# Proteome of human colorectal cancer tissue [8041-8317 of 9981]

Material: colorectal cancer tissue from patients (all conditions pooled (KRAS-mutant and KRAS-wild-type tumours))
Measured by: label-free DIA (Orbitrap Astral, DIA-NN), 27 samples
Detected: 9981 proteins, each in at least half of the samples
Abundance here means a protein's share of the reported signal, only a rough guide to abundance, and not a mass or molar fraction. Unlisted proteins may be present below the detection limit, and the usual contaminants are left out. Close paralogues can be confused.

ADARB1, Double-stranded RNA-specific editase 1; 4.1 ppm
NR3C1, Glucocorticoid receptor; 4.1 ppm
KIT, Mast/stem cell growth factor receptor Kit; 4.1 ppm, seen in 22 of 27
NR3C2, Mineralocorticoid receptor; 4.1 ppm, seen in 24 of 27
SDR16C5, Epidermal retinol dehydrogenase 2; 4.1 ppm, seen in 26 of 27
ASXL2, Putative Polycomb group protein ASXL2; 4.1 ppm
REPIN1, DNA-binding protein REPIN1; 4.1 ppm
ITPKA, Inositol-trisphosphate 3-kinase A; 4.1 ppm, seen in 26 of 27
BRI3, Membrane protein BRI3; 4.1 ppm
PYROXD2, Pyridine nucleotide-disulfide oxidoreductase domain-containing protein 2; 4.1 ppm, seen in 25 of 27
NUS1, Dehydrodolichyl diphosphate synthase complex subunit NUS1; 4.1 ppm, seen in 25 of 27
BTBD2, BTB/POZ domain-containing protein 2; 4.1 ppm
SPC25, Kinetochore protein Spc25; 4.1 ppm, seen in 25 of 27
RBFA, Putative ribosome-binding factor A, mitochondrial; 4.1 ppm, seen in 26 of 27
USP13, Ubiquitin carboxyl-terminal hydrolase 13; 4.1 ppm
SMPD1, Sphingomyelin phosphodiesterase; 4.1 ppm
BRPF3, Bromodomain and PHD finger-containing protein 3; 4.1 ppm, seen in 26 of 27
MERTK, Tyrosine-protein kinase Mer; 4.1 ppm, seen in 23 of 27
DOLPP1, Dolichyldiphosphatase 1; 4.1 ppm
INTS15, Integrator complex subunit 15; 4.1 ppm
HECTD4, Probable E3 ubiquitin-protein ligase HECTD4; 4.1 ppm
UGT2B7, UDP-glucuronosyltransferase 2B7; 4.1 ppm, seen in 19 of 27
RNF146, E3 ubiquitin-protein ligase RNF146; 4.1 ppm, seen in 24 of 27
PJA2, E3 ubiquitin-protein ligase Praja-2; 4 ppm
DXO, Decapping and exoribonuclease protein; 4 ppm
MEX3D, RNA-binding protein MEX3D; 4 ppm
CFAP410, Cilia- and flagella-associated protein 410; 4 ppm
HNF1B, Hepatocyte nuclear factor 1-beta; 4 ppm, seen in 26 of 27
ZEB1, Zinc finger E-box-binding homeobox 1; 4 ppm
TTK, Dual specificity protein kinase TTK; 4 ppm, seen in 26 of 27
CTRC, Chymotrypsin-C; 4 ppm, seen in 21 of 27
UGT1A8, UDP-glucuronosyltransferase 1A8; 4 ppm, seen in 19 of 27
ARG2, Arginase-2, mitochondrial; 4 ppm, seen in 26 of 27
ZNHIT3, Zinc finger HIT domain-containing protein 3; 4 ppm, seen in 24 of 27
HABP4, Intracellular hyaluronan-binding protein 4; 4 ppm
FBXW11, F-box/WD repeat-containing protein 11; 4 ppm
MRPS18C, Small ribosomal subunit protein bS18m; 4 ppm, seen in 24 of 27
ATF7, Cyclic AMP-dependent transcription factor ATF-7; 4 ppm
KXD1, KxDL motif-containing protein 1; 4 ppm
CYTH4, Cytohesin-4; 4 ppm
IL1B, Interleukin-1 beta; 4 ppm, seen in 20 of 27
IRAG2, Inositol 1,4,5-triphosphate receptor associated 2; 4 ppm, seen in 26 of 27
POMK, Protein O-mannose kinase; 4 ppm
KIAA0040, Uncharacterized protein KIAA0040; 4 ppm, seen in 25 of 27
TSC22D2, TSC22 domain family protein 2; 4 ppm
FBXO31, F-box only protein 31; 4 ppm, seen in 18 of 27
B4GALNT3, Beta-1,4-N-acetylgalactosaminyltransferase 3; 4 ppm, seen in 25 of 27
ATXN1L, Ataxin-1-like; 4 ppm
DCAF16, DDB1- and CUL4-associated factor 16; 4 ppm, seen in 22 of 27
SORCS2, VPS10 domain-containing receptor SorCS2; 4 ppm
CCL5, C-C motif chemokine 5; 4 ppm, seen in 26 of 27
FOXP4, Forkhead box protein P4; 4 ppm
TADA3, Transcriptional adapter 3; 4 ppm
DESI2, Deubiquitinase DESI2; 4 ppm, seen in 26 of 27
FOXJ2, Forkhead box protein J2; 4 ppm, seen in 25 of 27
ARAP3, Arf-GAP with Rho-GAP domain, ANK repeat and PH domain-containing protein 3; 4 ppm
ZMYND11, Zinc finger MYND domain-containing protein 11; 4 ppm
YIF1B, Protein YIF1B; 4 ppm
PLPP2, Phospholipid phosphatase 2; 4 ppm, seen in 25 of 27
KIAA0408, Uncharacterized protein KIAA0408; 4 ppm, seen in 21 of 27
CD101, Immunoglobulin superfamily member 2; 4 ppm, seen in 26 of 27
FBXW9, F-box/WD repeat-containing protein 9; 4 ppm
BCL7A, B-cell CLL/lymphoma 7 protein family member A; 4 ppm, seen in 24 of 27
LIN9, Protein lin-9 homolog; 4 ppm
AGAP2, Arf-GAP with GTPase, ANK repeat and PH domain-containing protein 2; 4 ppm, seen in 26 of 27
TRAF4, TNF receptor-associated factor 4; 4 ppm, seen in 25 of 27
NCAPH2, Condensin-2 complex subunit H2; 4 ppm, seen in 25 of 27
ZNF740, Zinc finger protein 740; 4 ppm, seen in 26 of 27
STN1, CST complex subunit STN1; 4 ppm, seen in 15 of 27
VAV3, Guanine nucleotide exchange factor VAV3; 4 ppm
CFHR4, Complement factor H-related protein 4; 4 ppm
LFNG, Beta-1,3-N-acetylglucosaminyltransferase lunatic fringe; 4 ppm
POMGNT2, Protein O-linked-mannose beta-1,4-N-acetylglucosaminyltransferase 2; 3.9 ppm
CUL7, Cullin-7; 3.9 ppm
CNDP1, Beta-Ala-His dipeptidase; 3.9 ppm, seen in 26 of 27
PHKA1, Phosphorylase b kinase regulatory subunit alpha, skeletal muscle isoform; 3.9 ppm
WRAP53, Telomerase Cajal body protein 1; 3.9 ppm
DCUN1D3, DCN1-like protein 3; 3.9 ppm
TMEM102, Transmembrane protein 102; 3.9 ppm, seen in 26 of 27
INO80E, INO80 complex subunit E; 3.9 ppm
CHRD, Chordin; 3.9 ppm
HBZ, Hemoglobin subunit zeta; 3.9 ppm, seen in 16 of 27
CD200, OX-2 membrane glycoprotein; 3.9 ppm
PARP16, Protein mono-ADP-ribosyltransferase PARP16; 3.9 ppm
ATAT1, Alpha-tubulin N-acetyltransferase 1; 3.9 ppm
CLASRP, CLK4-associating serine/arginine rich protein; 3.9 ppm, seen in 26 of 27
EEIG2, EEIG family member 2; 3.9 ppm
DNAH10, Dynein axonemal heavy chain 10; 3.9 ppm, seen in 19 of 27
CAMLG, Guided entry of tail-anchored proteins factor CAMLG; 3.9 ppm
GAL3ST4, Galactose-3-O-sulfotransferase 4; 3.9 ppm
ZNF511, Zinc finger protein 511; 3.9 ppm, seen in 26 of 27
RAB17, Ras-related protein Rab-17; 3.9 ppm, seen in 26 of 27
SNTA1, Alpha-1-syntrophin; 3.9 ppm, seen in 26 of 27
MMP23B, Matrix metalloproteinase-23; 3.9 ppm, seen in 20 of 27
LRRC8E, Volume-regulated anion channel subunit LRRC8E; 3.9 ppm, seen in 25 of 27
ICE1, Little elongation complex subunit 1; 3.9 ppm, seen in 24 of 27
BEND3, BEN domain-containing protein 3; 3.9 ppm, seen in 25 of 27
CINP, Cyclin-dependent kinase 2-interacting protein; 3.9 ppm, seen in 26 of 27
PRKRIP1, PRKR-interacting protein 1; 3.9 ppm, seen in 25 of 27
CDK17, Cyclin-dependent kinase 17; 3.9 ppm
FGD2, FYVE, RhoGEF and PH domain-containing protein 2; 3.9 ppm
L1TD1, LINE-1 type transposase domain-containing protein 1; 3.9 ppm, seen in 22 of 27
ELP6, Elongator complex protein 6; 3.9 ppm
ABT1, Activator of basal transcription 1; 3.9 ppm, seen in 26 of 27
SSC5D, Soluble scavenger receptor cysteine-rich domain-containing protein SSC5D; 3.9 ppm, seen in 26 of 27
AP4B1, AP-4 complex subunit beta-1; 3.9 ppm
CCR10, C-C chemokine receptor type 10; 3.9 ppm, seen in 17 of 27
IFRD1, Interferon-related developmental regulator 1; 3.9 ppm, seen in 23 of 27
SH3RF1, E3 ubiquitin-protein ligase SH3RF1; 3.9 ppm
ZEB2, Zinc finger E-box-binding homeobox 2; 3.9 ppm
ARL6, ADP-ribosylation factor-like protein 6; 3.9 ppm
CCR7, C-C chemokine receptor type 7; 3.9 ppm, seen in 19 of 27
CWF19L2, CWF19-like protein 2; 3.9 ppm
PHETA1, Sesquipedalian-1; 3.9 ppm
HSD11B1, 11-beta-hydroxysteroid dehydrogenase 1; 3.9 ppm
CCL18, C-C motif chemokine 18; 3.9 ppm, seen in 25 of 27
LRP4, Low-density lipoprotein receptor-related protein 4; 3.9 ppm, seen in 26 of 27
TP53, Cellular tumor antigen p53; 3.9 ppm, seen in 23 of 27
SLC25A17, Peroxisomal membrane protein PMP34; 3.9 ppm
ROBO2, Roundabout homolog 2; 3.9 ppm, seen in 24 of 27
LZTS2, Leucine zipper putative tumor suppressor 2; 3.9 ppm
GTF3C6, General transcription factor 3C polypeptide 6; 3.9 ppm, seen in 26 of 27
ADCK5, Uncharacterized aarF domain-containing protein kinase 5; 3.9 ppm
SIT1, Signaling threshold-regulating transmembrane adapter 1; 3.9 ppm, seen in 24 of 27
IQSEC2, IQ motif and SEC7 domain-containing protein 2; 3.9 ppm
VDR, Vitamin D3 receptor; 3.9 ppm, seen in 26 of 27
FLI1, Friend leukemia integration 1 transcription factor; 3.9 ppm
MED21, Mediator of RNA polymerase II transcription subunit 21; 3.9 ppm
INO80B, INO80 complex subunit B; 3.9 ppm, seen in 23 of 27
TTI2, TELO2-interacting protein 2; 3.9 ppm
PSD3, PH and SEC7 domain-containing protein 3; 3.8 ppm
GALNT8, Probable polypeptide N-acetylgalactosaminyltransferase 8; 3.8 ppm, seen in 23 of 27
DTNB, Dystrobrevin beta; 3.8 ppm
SLC6A8, Sodium- and chloride-dependent creatine transporter 1; 3.8 ppm
PIBF1, Progesterone-induced-blocking factor 1; 3.8 ppm
MSLN, Mesothelin; 3.8 ppm, seen in 24 of 27
PPIP5K1, Inositol hexakisphosphate and diphosphoinositol-pentakisphosphate kinase 1; 3.8 ppm
NSD2, Histone-lysine N-methyltransferase NSD2; 3.8 ppm
SLC25A29, Mitochondrial basic amino acids transporter; 3.8 ppm, seen in 22 of 27
IGHV1-3, Immunoglobulin heavy variable 1-3; 3.8 ppm, seen in 24 of 27
CBLC, E3 ubiquitin-protein ligase CBL-C; 3.8 ppm
CDH6, Cadherin-6; 3.8 ppm
MIEF1, Mitochondrial dynamics protein MIEF1; 3.8 ppm, seen in 26 of 27
TTC22, Tetratricopeptide repeat protein 22; 3.8 ppm, seen in 25 of 27
MAP3K3, Mitogen-activated protein kinase kinase kinase 3; 3.8 ppm, seen in 19 of 27
COL2A1, Collagen alpha-1(II) chain; 3.8 ppm, seen in 26 of 27
MSRB1, Methionine-R-sulfoxide reductase B1; 3.8 ppm, seen in 25 of 27
TAF3, Transcription initiation factor TFIID subunit 3; 3.8 ppm
NIN, Ninein; 3.8 ppm, seen in 16 of 27
PTPN18, Tyrosine-protein phosphatase non-receptor type 18; 3.8 ppm
RAI1, Retinoic acid-induced protein 1; 3.8 ppm
MAP4K3, Mitogen-activated protein kinase kinase kinase kinase 3; 3.8 ppm
DERL2, Derlin-2; 3.8 ppm
PMS1, PMS1 protein homolog 1; 3.8 ppm
CEBPZOS, Protein CEBPZOS; 3.8 ppm
MOCS1, Molybdenum cofactor biosynthesis protein 1; 3.8 ppm
GEMIN8, Gem-associated protein 8; 3.8 ppm, seen in 26 of 27
SLC43A3, Equilibrative nucleobase transporter 1; 3.8 ppm
LMBRD1, Lysosomal cobalamin transport escort protein LMBD1; 3.8 ppm
VEZT, Vezatin; 3.8 ppm
USP32, Ubiquitin carboxyl-terminal hydrolase 32; 3.8 ppm
WNK4, Serine/threonine-protein kinase WNK4; 3.8 ppm, seen in 24 of 27
RBL2, Retinoblastoma-like protein 2; 3.8 ppm
SPRY4, Protein sprouty homolog 4; 3.8 ppm, seen in 26 of 27
HECA, Headcase protein homolog; 3.8 ppm
KLHL26, Kelch-like protein 26; 3.8 ppm, seen in 26 of 27
TTC7A, Tetratricopeptide repeat protein 7A; 3.8 ppm
CCDC80, Coiled-coil domain-containing protein 80; 3.8 ppm
MVB12B, Multivesicular body subunit 12B; 3.8 ppm
PSEN1, Presenilin-1; 3.8 ppm
ANKRD52, Serine/threonine-protein phosphatase 6 regulatory ankyrin repeat subunit C; 3.8 ppm
APOBEC3F, DNA dC->dU-editing enzyme APOBEC-3F; 3.8 ppm
TRUB2, Pseudouridylate synthase TRUB2, mitochondrial; 3.8 ppm
PYROXD1, Pyridine nucleotide-disulfide oxidoreductase domain-containing protein 1; 3.8 ppm
GLCCI1, Glucocorticoid-induced transcript 1 protein; 3.8 ppm
AIRIM, AFG2-interacting ribosome maturation factor; 3.7 ppm
METTL9, Protein-L-histidine N-pros-methyltransferase; 3.7 ppm, seen in 26 of 27
TBC1D20, TBC1 domain family member 20; 3.7 ppm
FLCN, Folliculin; 3.7 ppm
LOXL3, Lysyl oxidase homolog 3; 3.7 ppm, seen in 26 of 27
FAM8A1, Protein FAM8A1; 3.7 ppm
SLC38A2, Sodium-coupled neutral amino acid symporter 2; 3.7 ppm, seen in 26 of 27
DENND6A, Protein DENND6A; 3.7 ppm
RNF41, E3 ubiquitin-protein ligase NRDP1; 3.7 ppm
MAPK8IP3, C-Jun-amino-terminal kinase-interacting protein 3; 3.7 ppm, seen in 26 of 27
LIN7A, Protein lin-7 homolog A; 3.7 ppm, seen in 25 of 27
MON1B, Vacuolar fusion protein MON1 homolog B; 3.7 ppm
MASP1, Mannan-binding lectin serine protease 1; 3.7 ppm
CSNK1E, Casein kinase I isoform epsilon; 3.7 ppm
KIAA1958, Uncharacterized protein KIAA1958; 3.7 ppm, seen in 24 of 27
ZBTB33, Transcriptional regulator Kaiso; 3.7 ppm
PLK1, Serine/threonine-protein kinase PLK1; 3.7 ppm, seen in 26 of 27
DIPK1A, Divergent protein kinase domain 1A; 3.7 ppm
LYST, Lysosomal-trafficking regulator; 3.7 ppm
RNLS, Renalase; 3.7 ppm, seen in 26 of 27
RUNX2, Runt-related transcription factor 2; 3.7 ppm, seen in 25 of 27
CDC42EP3, Cdc42 effector protein 3; 3.7 ppm
RILPL2, RILP-like protein 2; 3.7 ppm, seen in 26 of 27
GAS6, Growth arrest-specific protein 6; 3.7 ppm
ETFRF1, Electron transfer flavoprotein regulatory factor 1; 3.7 ppm, seen in 26 of 27
FCRL5, Fc receptor-like protein 5; 3.7 ppm, seen in 26 of 27
SSH1, Protein phosphatase Slingshot homolog 1; 3.7 ppm
NSRP1, Nuclear speckle splicing regulatory protein 1; 3.7 ppm, seen in 25 of 27
ZNF268, Zinc finger protein 268; 3.7 ppm, seen in 25 of 27
LNX2, Ligand of Numb protein X 2; 3.7 ppm, seen in 26 of 27
PTPRD, Receptor-type tyrosine-protein phosphatase delta; 3.7 ppm, seen in 24 of 27
SGK3, Serine/threonine-protein kinase Sgk3; 3.7 ppm
KMT2C, Histone-lysine N-methyltransferase 2C; 3.7 ppm
RXRA, Retinoic acid receptor RXR-alpha; 3.7 ppm
NBEA, Neurobeachin; 3.7 ppm, seen in 26 of 27
FHIP2B, FHF complex subunit HOOK-interacting protein 2B; 3.7 ppm, seen in 26 of 27
ADGRL2, Adhesion G protein-coupled receptor L2; 3.7 ppm, seen in 26 of 27
MAPKBP1, Mitogen-activated protein kinase-binding protein 1; 3.7 ppm, seen in 22 of 27
ANGEL2, Protein angel homolog 2; 3.7 ppm
HDAC5, Histone deacetylase 5; 3.7 ppm, seen in 26 of 27
SLC26A6, Solute carrier family 26 member 6; 3.7 ppm, seen in 25 of 27
PLA2G10, Group 10 secretory phospholipase A2; 3.7 ppm, seen in 25 of 27
THSD7A, Thrombospondin type-1 domain-containing protein 7A; 3.7 ppm
SRCIN1, SRC kinase signaling inhibitor 1; 3.7 ppm, seen in 24 of 27
RBIS, Ribosomal biogenesis factor; 3.7 ppm, seen in 25 of 27
TRIM15, E3 ubiquitin-protein ligase TRIM15; 3.7 ppm, seen in 25 of 27
CCL21, C-C motif chemokine 21; 3.7 ppm
BCL2, Apoptosis regulator Bcl-2; 3.7 ppm, seen in 26 of 27
GCAT, 2-amino-3-ketobutyrate coenzyme A ligase, mitochondrial; 3.7 ppm, seen in 26 of 27
PGS1, CDP-diacylglycerol--glycerol-3-phosphate 3-phosphatidyltransferase, mitochondrial; 3.7 ppm
NIPAL2, NIPA-like protein 2; 3.7 ppm, seen in 24 of 27
IKZF3, Zinc finger protein Aiolos; 3.7 ppm, seen in 24 of 27
TMEM186, Transmembrane protein 186; 3.7 ppm, seen in 26 of 27
ATXN1, Ataxin-1; 3.7 ppm
ZZZ3, ZZ-type zinc finger-containing protein 3; 3.7 ppm
KIFAP3, Kinesin-associated protein 3; 3.7 ppm
CTDSPL, CTD small phosphatase-like protein; 3.7 ppm
ZBTB2, Zinc finger and BTB domain-containing protein 2; 3.7 ppm, seen in 25 of 27
RRP36, Ribosomal RNA processing protein 36 homolog; 3.6 ppm, seen in 26 of 27
TLK2, Serine/threonine-protein kinase tousled-like 2; 3.6 ppm
SCAP, Sterol regulatory element-binding protein cleavage-activating protein; 3.6 ppm
ABHD13, Protein ABHD13; 3.6 ppm
AMY2A, Pancreatic alpha-amylase; 3.6 ppm, seen in 21 of 27
ADGRL1, Adhesion G protein-coupled receptor L1; 3.6 ppm, seen in 26 of 27
SLC25A23, Mitochondrial adenyl nucleotide antiporter SLC25A23; 3.6 ppm
HDAC8, Histone deacetylase 8; 3.6 ppm, seen in 26 of 27
CKAP2, Cytoskeleton-associated protein 2; 3.6 ppm, seen in 25 of 27
EPC1, Enhancer of polycomb homolog 1; 3.6 ppm
DIS3L, DIS3-like exonuclease 1; 3.6 ppm
PANX1, Pannexin-1; 3.6 ppm
BHMT, Betaine--homocysteine S-methyltransferase 1; 3.6 ppm, seen in 16 of 27
MED13, Mediator of RNA polymerase II transcription subunit 13; 3.6 ppm, seen in 26 of 27
CENPE, Centromere-associated protein E; 3.6 ppm, seen in 25 of 27
HGFAC, Hepatocyte growth factor activator serine protease; 3.6 ppm, seen in 26 of 27
PDP2, [Pyruvate dehydrogenase [acetyl-transferring]]-phosphatase 2, mitochondrial; 3.6 ppm, seen in 26 of 27
CDKN2B, Cyclin-dependent kinase 4 inhibitor B; 3.6 ppm
APLF, Aprataxin and PNK-like factor; 3.6 ppm, seen in 24 of 27
KDELR1, ER lumen protein-retaining receptor 1; 3.6 ppm, seen in 26 of 27
METRNL, Meteorin-like protein; 3.6 ppm
ZG16B, Pancreatic adenocarcinoma up-regulated factor; 3.6 ppm, seen in 25 of 27
NAP1L5, Nucleosome assembly protein 1-like 5; 3.6 ppm, seen in 25 of 27
SHROOM1, Protein Shroom1; 3.6 ppm
TONSL, Tonsoku-like protein; 3.6 ppm, seen in 26 of 27
LTBR, Tumor necrosis factor receptor superfamily member 3; 3.6 ppm, seen in 25 of 27
AIF1L, Allograft inflammatory factor 1-like; 3.6 ppm, seen in 24 of 27
JMJD8, JmjC domain-containing protein 8; 3.6 ppm, seen in 23 of 27
MOB3B, MOB kinase activator 3B; 3.6 ppm
FUT11, GDP-fucose protein O-fucosyltransferase 4; 3.6 ppm
CEMIP, Cell migration-inducing and hyaluronan-binding protein; 3.6 ppm, seen in 26 of 27
HSD3B7, 3 beta-hydroxysteroid dehydrogenase type 7; 3.6 ppm, seen in 26 of 27
NDEL1, Nuclear distribution protein nudE-like 1; 3.6 ppm
ZFX, Zinc finger X-chromosomal protein; 3.6 ppm
CTNNAL1, Alpha-catulin; 3.6 ppm
SLC41A3, Solute carrier family 41 member 3; 3.6 ppm
PKNOX1, Homeobox protein PKNOX1; 3.6 ppm, seen in 26 of 27
DNAJB5, DnaJ homolog subfamily B member 5; 3.6 ppm
ST7, Suppressor of tumorigenicity 7 protein; 3.6 ppm
PIAS1, E3 SUMO-protein ligase PIAS1; 3.6 ppm
RAB6B, Ras-related protein Rab-6B; 3.6 ppm, seen in 26 of 27
DNMT3A, DNA (cytosine-5)-methyltransferase 3A; 3.6 ppm
WWOX, WW domain-containing oxidoreductase; 3.6 ppm
PLEKHG6, Pleckstrin homology domain-containing family G member 6; 3.6 ppm, seen in 26 of 27